**Escherichia coli yciY (Uncharacterized protein YciY)**

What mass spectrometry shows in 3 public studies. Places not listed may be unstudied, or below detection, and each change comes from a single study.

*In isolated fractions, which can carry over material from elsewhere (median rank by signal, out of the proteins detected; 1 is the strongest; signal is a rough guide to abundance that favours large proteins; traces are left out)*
cultured cells, 50S ribosomal subunits; no. 98 of 560 (1 study)
cultured cells, soluble high molecular weight fraction; no. 490 of 1800 (1 study)

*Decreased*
Escherichia coli K-12 MG1655 cells grown in MOPS glucose minimal medium | aerobic vs anaerobic growth, wild type | 8.1x (n=3)